# Kidins220 – Kinase D-interacting substrate of 220 kDa, Rattus norvegicus

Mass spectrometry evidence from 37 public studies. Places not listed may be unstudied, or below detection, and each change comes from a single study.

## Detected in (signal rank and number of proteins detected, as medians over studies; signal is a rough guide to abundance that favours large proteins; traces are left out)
muscle — #580 of 1400 (1 study)
lateral septum — #970 of 3800 (1 study)
spinal cord — #1300 of 6200 (3 studies, 480 to 2900)
frontal cortex — #1400 of 6700 (1 study)
NR8383 macrophages — #640 of 1300 (1 study)
primitive heart tube — #1600 of 7100 (1 study)
atrial cardiomyocytes — #1400 of 4400 (1 study)
cortical neurons — #1600 of 4700 (1 study)
INS-1E cells — #2400 of 10000 (1 study)
cardiomyocytes — #1900 of 5500 (1 study)
nucleus accumbens — #1900 of 5900 (2 studies, 1900 to 2000)
hippocampus — #2400 of 6800 (4 studies, 1900 to 4900)
neurointermediate lobe of pituitary — #2700 of 7400 (2 studies, 2300 to 3200)
NR8383 cells — #2200 of 3700 (2 studies, 780 to 3600)
testis — #2400 of 4200 (2 studies, 1700 to 3200)
oligodendrocyte precursor cells — #2300 of 3400 (1 study)
prostate — #2500 of 3900 (1 study)
medial prefrontal cortex — #2800 of 4500 (1 study)
kidney — #3300 of 6200 (4 studies, 960 to 3700)
brain — #2600 of 3900 (3 studies, 1300 to 4700)
glomerulus — #3300 of 6200 (1 study)
medial amygdala — #2900 of 4500 (1 study)
lung — #3900 of 7600 (2 studies, 2400 to 5400)
cultured neuronal cells — #3600 of 6300 (1 study)
INS-1 cells — #3300 of 5000 (1 study)
heart primordium — #4000 of 7200 (1 study)
kidney tubules — #3900 of 5900 (1 study)
heart — #4100 of 6700 (1 study)

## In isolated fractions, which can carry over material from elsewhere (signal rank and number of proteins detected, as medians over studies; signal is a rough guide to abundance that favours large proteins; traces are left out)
INS-1E cells, nucleus — #900 of 9300 (1 study)
L6 myoblasts, membranes — #840 of 6200 (1 study)
frontal cortex, synaptosomes — #1000 of 6700 (1 study)
cultured neurons, membranes — #610 of 2300 (1 study)
INS-1E cells, membranes — #1700 of 9300 (1 study)

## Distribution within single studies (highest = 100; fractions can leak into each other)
fractions of INS-1E cells: nucleus 100, membranes 30, whole 19, cytoplasm 6

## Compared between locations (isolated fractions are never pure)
cytoplasm vs total lysate — Rattus norvegicus INS-1E cells — 4.6-fold lower (n=3)
nucleus vs total lysate — Rattus norvegicus INS-1E cells — 4.9-fold higher (n=3)
skeletal muscle vs liver, both fresh frozen — Rattus norvegicus — 2.6-fold higher (n=4)
testis vs liver, both fresh frozen — Rattus norvegicus — 1.7-fold lower (n=4)

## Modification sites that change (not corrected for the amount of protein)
S1341 phosphorylation (Q9EQG6): myocardial hypertrophy and fibrosis model vs control — rat cardiac cells in an in vitro model of myocardial hypertrophy and fibrosis — 1.7-fold lower (n=3)
S1547 phosphorylation (Q9EQG6): hyperosmotic stress vs untreated — differentiated rat L6 myotubes — 2-fold higher (n=3)
T1676 phosphorylation (Q9EQG6): DNP vs untreated — differentiated rat L6 myotubes — 1.6-fold higher (n=4)